**F1PK62 Peptidyl-prolyl cis-trans isomerase in Canis lupus**

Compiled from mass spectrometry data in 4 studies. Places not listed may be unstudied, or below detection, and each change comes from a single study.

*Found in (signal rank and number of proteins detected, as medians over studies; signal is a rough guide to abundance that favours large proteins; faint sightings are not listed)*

MDCK cells (Canis lupus familiaris with Influenza A virus)	#22 of 1300 (1 study)
SI-6 cells (Canis lupus familiaris with Influenza A virus)	#27 of 1300 (1 study)
mammary tumor	#58 of 2000 (1 study)
mammary gland stroma	#35 of 160 (1 study)

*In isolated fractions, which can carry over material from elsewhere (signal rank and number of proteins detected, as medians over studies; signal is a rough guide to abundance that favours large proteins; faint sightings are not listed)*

ileum, mucus	#23 of 3100 (1 study)
cecum, mucus	#23 of 2700 (1 study)
proximal colon, mucus	#26 of 3200 (1 study)
distal colon, mucus	#33 of 3600 (1 study)
duodenum, mucus	#35 of 3300 (1 study)
jejunum, mucus	#37 of 3500 (1 study)